Title: Danio rerio Phosphoinositide phospholipase C (plcd1a)

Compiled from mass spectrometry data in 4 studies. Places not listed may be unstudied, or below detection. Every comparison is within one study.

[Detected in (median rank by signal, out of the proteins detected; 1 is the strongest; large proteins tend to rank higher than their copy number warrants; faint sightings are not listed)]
sperm — #740 of 4700 (1 study)
atrium — #2500 of 5300 (1 study)
ventricle — #2600 of 5000 (1 study)
larva — #2900 of 6000 (1 study)
larval trunk — #3500 of 5700 (1 study)